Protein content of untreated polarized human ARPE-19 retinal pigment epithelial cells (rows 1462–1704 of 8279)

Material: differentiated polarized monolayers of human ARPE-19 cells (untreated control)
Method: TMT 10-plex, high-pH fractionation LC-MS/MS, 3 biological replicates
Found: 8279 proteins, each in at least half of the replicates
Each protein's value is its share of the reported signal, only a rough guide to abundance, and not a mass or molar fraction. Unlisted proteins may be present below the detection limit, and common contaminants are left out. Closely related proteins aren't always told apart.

| gene | protein id | protein | abundance (%) |
| --- | --- | --- | --- |
| FARSA | K7ER00 | Phenylalanine--tRNA ligase alpha subunit | 0.016 |
| TWF2 | Q6IBS0 | Twinfilin-2 | 0.016 |
| BIN1 | O00499 | Myc box-dependent-interacting protein 1 | 0.016 |
| SUN1 | O94901 | SUN domain-containing protein 1 | 0.016 |
| FAM162A | Q96A26 | Protein FAM162A | 0.016 |
| SRC | P12931 | Proto-oncogene tyrosine-protein kinase Src | 0.016 |
| POP1 | Q99575 | Ribonucleases P/MRP protein subunit POP1 | 0.016 |
| GRHPR | Q9UBQ7 | Glyoxylate reductase/hydroxypyruvate reductase | 0.016 |
| ARID1B | Q8NFD5 | AT-rich interactive domain-containing protein 1B | 0.016 |
| FNDC3A | Q9Y2H6 | Fibronectin type-III domain-containing protein 3A | 0.016 |
| SNX3 | O60493 | Sorting nexin-3 | 0.016 |
| MAN2B1 | O00754 | Lysosomal alpha-mannosidase | 0.016 |
| WDR11 | Q9BZH6 | WD repeat-containing protein 11 | 0.016 |
| COPG2 | Q9UBF2 | Coatomer subunit gamma-2 | 0.016 |
| UBR5 | O95071 | E3 ubiquitin-protein ligase UBR5 | 0.016 |
| TMTC3 | Q6ZXV5 | Protein O-mannosyl-transferase TMTC3 | 0.016 |
| GAPVD1 | Q14C86 | GTPase-activating protein and VPS9 domain-containing protein 1 | 0.016 |
| DYNC1LI2 | O43237 | Cytoplasmic dynein 1 light intermediate chain 2 | 0.016 |
| BZW2 | Q9Y6E2 | eIF5-mimic protein 1 | 0.016 |
| HSPA2 | P54652 | Heat shock-related 70 kDa protein 2 | 0.016 |
| HSDL2 | Q6YN16 | Hydroxysteroid dehydrogenase-like protein 2 | 0.016 |
| CCDC93 | Q567U6 | Coiled-coil domain-containing protein 93 | 0.016 |
| UGGT2 | Q9NYU1 | UDP-glucose:glycoprotein glucosyltransferase 2 | 0.016 |
| RABGAP1 | Q9Y3P9 | Rab GTPase-activating protein 1 | 0.016 |
| DHX36 | Q9H2U1 | ATP-dependent DNA/RNA helicase DHX36 | 0.016 |
| COPS3 | Q9UNS2 | COP9 signalosome complex subunit 3 | 0.016 |
| TGOLN2 | O43493 | Trans-Golgi network integral membrane protein 2 | 0.016 |
| OGT | O15294 | UDP-N-acetylglucosamine--peptide N-acetylglucosaminyltransferase 110 kDa subunit | 0.016 |
| DPP3 | G3V180 | Dipeptidyl peptidase 3 | 0.016 |
| KPNA4 | O00629 | Importin subunit alpha-3 | 0.016 |
| ACTL6A | O96019 | Actin-like protein 6A | 0.016 |
| PARVA | J3KNQ4 | Alpha-parvin | 0.016 |
| TCEA1 | P23193 | Transcription elongation factor A protein 1 | 0.016 |
| NUDT21 | O43809 | Cleavage and polyadenylation specificity factor subunit 5 | 0.016 |
| SEL1L | Q9UBV2 | Protein sel-1 homolog 1 | 0.016 |
| PSMB3 | P49720 | Proteasome subunit beta type-3 | 0.016 |
| ARHGEF2 | V9GYM8 | Rho guanine nucleotide exchange factor 2 | 0.016 |
| NACA | E9PAV3 | Nascent polypeptide-associated complex subunit alpha, muscle-specific form | 0.016 |
| GSS | P48637 | Glutathione synthetase | 0.016 |
| CMAS | Q8NFW8 | N-acylneuraminate cytidylyltransferase | 0.016 |
| TMEM214 | Q6NUQ4 | Transmembrane protein 214 | 0.016 |
| ERMP1 | Q7Z2K6 | Endoplasmic reticulum metallopeptidase 1 | 0.016 |
| YWHAB | P31946 | 14-3-3 protein beta/alpha | 0.016 |
| LTBP2 | Q14767 | Latent-transforming growth factor beta-binding protein 2 | 0.016 |
| RBM39 | Q14498 | RNA-binding protein 39 | 0.016 |
| SLC12A4 | Q9UP95 | Solute carrier family 12 member 4 | 0.016 |
| PKP4 | Q99569 | Plakophilin-4 | 0.016 |
| SYNPO | Q8N3V7 | Synaptopodin | 0.016 |
| GNPDA1 | P46926 | Glucosamine-6-phosphate deaminase 1 | 0.016 |
| TMF1 | P82094 | TATA element modulatory factor | 0.016 |
| RUFY1 | Q96T51 | RUN and FYVE domain-containing protein 1 | 0.016 |
| NBEA | F5GXV7 | Neurobeachin | 0.016 |
| TSG101 | Q99816 | Tumor susceptibility gene 101 protein | 0.016 |
| ME3 | Q16798 | NADP-dependent malic enzyme, mitochondrial | 0.016 |
| DPP9 | Q86TI2 | Dipeptidyl peptidase 9 | 0.016 |
| TOP2A | P11388 | DNA topoisomerase 2-alpha | 0.016 |
| VAPB | O95292 | Vesicle-associated membrane protein-associated protein B/C | 0.016 |
| ZC3H11A | O75152 | Zinc finger CCCH domain-containing protein 11A | 0.016 |
| CHMP4B | Q9H444 | Charged multivesicular body protein 4b | 0.016 |
| PNPT1 | Q8TCS8 | Polyribonucleotide nucleotidyltransferase 1, mitochondrial | 0.016 |
| ANKHD1 | Q8IWZ3 | Ankyrin repeat and KH domain-containing protein 1 | 0.016 |
| PPP1R9A | Q9ULJ8 | Neurabin-1 | 0.016 |
| SNTB2 | Q13425 | Beta-2-syntrophin | 0.016 |
| H2AZ1 | P0C0S5 | Histone H2A.Z | 0.016 |
| RPL18 | J3QQ67 | 60S ribosomal protein L18 | 0.016 |
| OPTN | Q96CV9 | Optineurin | 0.016 |
| GSTK1 | Q9Y2Q3 | Glutathione S-transferase kappa 1 | 0.016 |
| BCAM | P50895 | Basal cell adhesion molecule | 0.016 |
| RFC1 | P35251 | Replication factor C subunit 1 | 0.016 |
| PRSS23 | O95084 | Serine protease 23 | 0.016 |
| OSBPL8 | Q9BZF1 | Oxysterol-binding protein-related protein 8 | 0.016 |
| NRAS | P01111 | GTPase NRas | 0.016 |
| PTPRM | P28827 | Receptor-type tyrosine-protein phosphatase mu | 0.016 |
| SYNM | O15061 | Synemin | 0.015 |
| POGLUT3 | Q7Z4H8 | Protein O-glucosyltransferase 3 | 0.015 |
| PCM1 | Q15154 | Pericentriolar material 1 protein | 0.015 |
| SPART | Q8N0X7 | Spartin | 0.015 |
| PPID | Q08752 | Peptidyl-prolyl cis-trans isomerase D | 0.015 |
| TUBB3 | Q13509 | Tubulin beta-3 chain | 0.015 |
| PKN2 | Q16513 | Serine/threonine-protein kinase N2 | 0.015 |
| MOV10 | Q9HCE1 | Helicase MOV-10 | 0.015 |
| RIC8A | Q9NPQ8 | Chaperone Ric-8A | 0.015 |
| RBM8A | Q9Y5S9 | RNA-binding protein 8A | 0.015 |
| NELFB | Q8WX92 | Negative elongation factor B | 0.015 |
| CDV3 | Q9UKY7 | Protein CDV3 homolog | 0.015 |
| WDFY1 | Q8IWB7 | WD repeat and FYVE domain-containing protein 1 | 0.015 |
| EIF3J | O75822 | Eukaryotic translation initiation factor 3 subunit J | 0.015 |
| ANLN | Q9NQW6 | Anillin | 0.015 |
| EPS8 | Q12929 | Epidermal growth factor receptor kinase substrate 8 | 0.015 |
| DYSF | O75923 | Dysferlin | 0.015 |
| SAP18 | O00422 | Histone deacetylase complex subunit SAP18 | 0.015 |
| ADD1 | P35611 | Alpha-adducin | 0.015 |
| MME | P08473 | Neprilysin | 0.015 |
| STK24 | Q9Y6E0 | Serine/threonine-protein kinase 24 | 0.015 |
| DRG1 | Q9Y295 | Developmentally-regulated GTP-binding protein 1 | 0.015 |
| RPS5 | P46782 | Small ribosomal subunit protein uS7 | 0.015 |
| NKRF | O15226 | NF-kappa-B-repressing factor | 0.015 |
| IPO7 | O95373 | Importin-7 | 0.015 |
| MCM5 | P33992 | DNA replication licensing factor MCM5 | 0.015 |
| HLTF | Q14527 | Helicase-like transcription factor | 0.015 |
| CD151 | P48509 | CD151 antigen | 0.015 |
| ECH1 | Q13011 | Delta(3,5)-Delta(2,4)-dienoyl-CoA isomerase, mitochondrial | 0.015 |
| AHCYL1 | O43865 | S-adenosylhomocysteine hydrolase-like protein 1 | 0.015 |
| EXOC5 | O00471 | Exocyst complex component 5 | 0.015 |
| NUP88 | Q99567 | Nuclear pore complex protein Nup88 | 0.015 |
| CPOX | P36551 | Oxygen-dependent coproporphyrinogen-III oxidase, mitochondrial | 0.015 |
| PPP1R12C | Q9BZL4 | Protein phosphatase 1 regulatory subunit 12C | 0.015 |
| KPNA6 | O60684 | Importin subunit alpha-7 | 0.015 |
| CC2D1A | Q6P1N0 | Coiled-coil and C2 domain-containing protein 1A | 0.015 |
| POLDIP3 | Q9BY77 | Polymerase delta-interacting protein 3 | 0.015 |
| ARHGAP21 | Q5T5U3 | Rho GTPase-activating protein 21 | 0.015 |
| CHAMP1 | Q96JM3 | Chromosome alignment-maintaining phosphoprotein 1 | 0.015 |
| TTLL12 | Q14166 | Tubulin--tyrosine ligase-like protein 12 | 0.015 |
| RPL32 | F8W727 | 60S ribosomal protein L32 | 0.015 |
| EBNA1BP2 | H7C2Q8 | EBNA1 binding protein 2, isoform CRA_d | 0.015 |
| ARF6 | P62330 | ADP-ribosylation factor 6 | 0.015 |
| NUTF2 | P61970 | Nuclear transport factor 2 | 0.015 |
| F3 | P13726 | Tissue factor | 0.015 |
| GOT1 | P17174 | Aspartate aminotransferase, cytoplasmic | 0.015 |
| PMPCA | Q10713 | Mitochondrial-processing peptidase subunit alpha | 0.015 |
| PPP2R2A | P63151 | Serine/threonine-protein phosphatase 2A 55 kDa regulatory subunit B alpha isoform | 0.015 |
| ANKLE2 | Q86XL3 | Ankyrin repeat and LEM domain-containing protein 2 | 0.015 |
| RBM17 | Q96I25 | Splicing factor 45 | 0.015 |
| PALS1 | Q8N3R9 | Protein PALS1 | 0.015 |
| RAB1B | Q9H0U4 | Ras-related protein Rab-1B | 0.015 |
| RAB5B | P61020 | Ras-related protein Rab-5B | 0.015 |
| DHX38 | Q92620 | Pre-mRNA-splicing factor ATP-dependent RNA helicase PRP16 | 0.015 |
| RPS6KA3 | P51812 | Ribosomal protein S6 kinase alpha-3 | 0.015 |
| TIMM44 | O43615 | Mitochondrial import inner membrane translocase subunit TIM44 | 0.015 |
| ARHGEF1 | M0QZR4 | Rho guanine nucleotide exchange factor 1 | 0.015 |
| GTF2F2 | P13984 | General transcription factor IIF subunit 2 | 0.015 |
| PDHA1 | P08559 | Pyruvate dehydrogenase E1 component subunit alpha, somatic form, mitochondrial | 0.015 |
| BPTF | Q12830 | Nucleosome-remodeling factor subunit BPTF | 0.015 |
| NDUFA9 | Q16795 | NADH dehydrogenase [ubiquinone] 1 alpha subcomplex subunit 9, mitochondrial | 0.015 |
| GNB4 | Q9HAV0 | Guanine nucleotide-binding protein subunit beta-4 | 0.015 |
| PPP3CA | Q08209 | Protein phosphatase 3 catalytic subunit alpha | 0.015 |
| FARP1 | Q9Y4F1 | FERM, ARHGEF and pleckstrin domain-containing protein 1 | 0.015 |
| EPS8L2 | Q9H6S3 | Epidermal growth factor receptor kinase substrate 8-like protein 2 | 0.015 |
| PLEKHA5 | Q9HAU0 | Pleckstrin homology domain-containing family A member 5 | 0.015 |
| PITPNA | Q00169 | Phosphatidylinositol transfer protein alpha isoform | 0.015 |
| NOP14 | P78316 | Nucleolar protein 14 | 0.015 |
| MAD1L1 | Q9Y6D9 | Mitotic spindle assembly checkpoint protein MAD1 | 0.015 |
| CPT2 | P23786 | Carnitine O-palmitoyltransferase 2, mitochondrial | 0.015 |
| FAM50A | Q14320 | Protein FAM50A | 0.015 |
| EXOC6B | Q9Y2D4 | Exocyst complex component 6B | 0.015 |
| MRTO4 | Q9UKD2 | mRNA turnover protein 4 homolog | 0.015 |
| HMOX2 | A0A087WT44 | Heme oxygenase 2 | 0.015 |
| SAMM50 | Q9Y512 | Sorting and assembly machinery component 50 homolog | 0.015 |
| GALNT10 | Q86SR1 | Polypeptide N-acetylgalactosaminyltransferase 10 | 0.015 |
| SRSF2 | Q01130 | Serine/arginine-rich splicing factor 2 | 0.015 |
| RHEB | Q15382 | GTP-binding protein Rheb | 0.015 |
| PABPC4 | Q13310 | Polyadenylate-binding protein 4 | 0.015 |
| DBNL | Q9UJU6 | Drebrin-like protein | 0.015 |
| PTK2 | E7ESA6 | Focal adhesion kinase 1 | 0.015 |
| DLAT | P10515 | Dihydrolipoyllysine-residue acetyltransferase component of pyruvate dehydrogenase complex, mitochondrial | 0.015 |
| SLMAP | Q14BN4 | Sarcolemmal membrane-associated protein | 0.015 |
| EIF2A | Q9BY44 | Eukaryotic translation initiation factor 2A | 0.015 |
| NUP160 | Q12769 | Nuclear pore complex protein Nup160 | 0.015 |
| NT5DC2 | Q9H857 | 5'-nucleotidase domain-containing protein 2 | 0.015 |
| PLRG1 | O43660 | Pleiotropic regulator 1 | 0.015 |
| RPL14 | P50914 | Large ribosomal subunit protein eL14 | 0.015 |
| SBF1 | O95248 | Myotubularin-related protein 5 | 0.015 |
| HPRT1 | P00492 | Hypoxanthine-guanine phosphoribosyltransferase | 0.015 |
| GSDME | O60443 | Gasdermin-E | 0.015 |
| NUP54 | Q7Z3B4 | Nucleoporin p54 | 0.015 |
| MAP7D1 | Q3KQU3 | MAP7 domain-containing protein 1 | 0.015 |
| S100A11 | P31949 | Protein S100-A11 | 0.015 |
| SEH1L | Q96EE3 | Nucleoporin SEH1 | 0.015 |
| SRSF11 | Q05519 | Serine/arginine-rich splicing factor 11 | 0.015 |
| STAMBP | O95630 | STAM-binding protein | 0.015 |
| PES1 | O00541 | Pescadillo homolog | 0.015 |
| NEMF | O60524 | Ribosome quality control complex subunit NEMF | 0.015 |
| RABEP1 | Q15276 | Rab GTPase-binding effector protein 1 | 0.015 |
| HMGN1 | P05114 | Non-histone chromosomal protein HMG-14 | 0.015 |
| SLC44A2 | Q8IWA5 | Choline transporter-like protein 2 | 0.015 |
| SFXN3 | Q9BWM7 | Sideroflexin-3 | 0.015 |
| PDPR | Q8NCN5 | Pyruvate dehydrogenase phosphatase regulatory subunit, mitochondrial | 0.015 |
| TOMM40 | O96008 | Mitochondrial import receptor subunit TOM40 homolog | 0.015 |
| EXOC3 | O60645 | Exocyst complex component 3 | 0.015 |
| SF1 | Q15637 | Splicing factor 1 | 0.015 |
| SNX9 | Q9Y5X1 | Sorting nexin-9 | 0.015 |
| WDR3 | Q9UNX4 | WD repeat-containing protein 3 | 0.015 |
| BAG3 | O95817 | BAG family molecular chaperone regulator 3 | 0.015 |
| NF1 | P21359 | Neurofibromin | 0.015 |
| DNAJC10 | Q8IXB1 | DnaJ homolog subfamily C member 10 | 0.015 |
| RRP1B | Q14684 | Ribosomal RNA processing protein 1 homolog B | 0.015 |
| IDUA | P35475 | Alpha-L-iduronidase | 0.015 |
| ACY1 | Q03154 | Aminoacylase-1 | 0.014 |
| TARDBP | Q13148 | TAR DNA-binding protein 43 | 0.014 |
| SNRPB | P14678 | Small nuclear ribonucleoprotein-associated proteins B and B' | 0.014 |
| LAS1L | Q9Y4W2 | Ribosomal biogenesis protein LAS1L | 0.014 |
| SCRN1 | Q12765 | Secernin-1 | 0.014 |
| GALNT7 | Q86SF2 | N-acetylgalactosaminyltransferase 7 | 0.014 |
| UQCRFS1 | P47985 | Cytochrome b-c1 complex subunit Rieske, mitochondrial | 0.014 |
| MMUT | P22033 | Methylmalonyl-CoA mutase, mitochondrial | 0.014 |
| LIMS1 | P48059 | LIM and senescent cell antigen-like-containing domain protein 1 | 0.014 |
| IFI16 | Q16666 | Gamma-interferon-inducible protein 16 | 0.014 |
| CCDC124 | Q96CT7 | Coiled-coil domain-containing protein 124 | 0.014 |
| MAN1B1 | Q9UKM7 | Endoplasmic reticulum mannosyl-oligosaccharide 1,2-alpha-mannosidase | 0.014 |
| SPEN | Q96T58 | Msx2-interacting protein | 0.014 |
| KIF2A | O00139 | Kinesin-like protein KIF2A | 0.014 |
| LTBP3 | Q9NS15 | Latent-transforming growth factor beta-binding protein 3 | 0.014 |
| EHHADH | Q08426 | Peroxisomal bifunctional enzyme | 0.014 |
| BLVRA | P53004 | Biliverdin reductase A | 0.014 |
| ARL1 | P40616 | ADP-ribosylation factor-like protein 1 | 0.014 |
| MYRF | Q9Y2G1 | Myelin regulatory factor | 0.014 |
| CSTF3 | Q12996 | Cleavage stimulation factor subunit 3 | 0.014 |
| STX5 | Q13190 | Syntaxin-5 | 0.014 |
| ARFIP1 | P53367 | Arfaptin-1 | 0.014 |
| FUCA1 | P04066 | Tissue alpha-L-fucosidase | 0.014 |
| PEPD | P12955 | Xaa-Pro dipeptidase | 0.014 |
| PSMD8 | P48556 | 26S proteasome non-ATPase regulatory subunit 8 | 0.014 |
| SGPL1 | O95470 | Sphingosine-1-phosphate lyase 1 | 0.014 |
| MTAP | B4DUC8 | S-methyl-5'-thioadenosine phosphorylase | 0.014 |
| SRGAP2 | O75044 | SLIT-ROBO Rho GTPase-activating protein 2 | 0.014 |
| ARHGEF7 | Q14155 | Rho guanine nucleotide exchange factor 7 | 0.014 |
| CCDC88A | Q3V6T2 | Girdin | 0.014 |
| CADM1 | Q9BY67 | Cell adhesion molecule 1 | 0.014 |
| HMGCL | P35914 | Hydroxymethylglutaryl-CoA lyase, mitochondrial | 0.014 |
| USP47 | Q96K76 | Ubiquitin carboxyl-terminal hydrolase 47 | 0.014 |
| USP24 | Q9UPU5 | Ubiquitin carboxyl-terminal hydrolase 24 | 0.014 |
| HIBADH | P31937 | 3-hydroxyisobutyrate dehydrogenase, mitochondrial | 0.014 |
| MDN1 | Q9NU22 | Midasin | 0.014 |
| TANC1 | Q9C0D5 | Protein TANC1 | 0.014 |
| RRS1 | Q15050 | Ribosome biogenesis regulatory protein homolog | 0.014 |
| USP10 | Q14694 | Ubiquitin carboxyl-terminal hydrolase 10 | 0.014 |
| ACOT9 | Q9Y305 | Acyl-coenzyme A thioesterase 9, mitochondrial | 0.014 |
| GRPEL1 | Q9HAV7 | GrpE protein homolog 1, mitochondrial | 0.014 |
| ARFGAP1 | Q8N6T3 | ADP-ribosylation factor GTPase-activating protein 1 | 0.014 |
| DCTN3 | O75935 | Dynactin subunit 3 | 0.014 |
| RAP1GDS1 | P52306 | Rap1 GTPase-GDP dissociation stimulator 1 | 0.014 |
| TOR1AIP2 | Q8NFQ8 | Torsin-1A-interacting protein 2 | 0.014 |
| VBP1 | P61758 | Prefoldin subunit 3 | 0.014 |
| FHOD1 | Q9Y613 | FH1/FH2 domain-containing protein 1 | 0.014 |
| NIT2 | Q9NQR4 | Omega-amidase NIT2 | 0.014 |
| ZC3H14 | Q6PJT7 | Zinc finger CCCH domain-containing protein 14 | 0.014 |
| PTGR1 | Q14914 | Prostaglandin reductase 1 | 0.014 |
| ABCF3 | Q9NUQ8 | ATP-binding cassette sub-family F member 3 | 0.014 |
| RRM1 | P23921 | Ribonucleoside-diphosphate reductase large subunit | 0.014 |
| FDPS | P14324 | Farnesyl pyrophosphate synthase | 0.014 |
| IQGAP3 | Q86VI3 | Ras GTPase-activating-like protein IQGAP3 | 0.014 |
| PCBP2 | Q15366 | Poly(rC)-binding protein 2 | 0.014 |
| ASH2L | Q9UBL3 | Set1/Ash2 histone methyltransferase complex subunit ASH2 | 0.014 |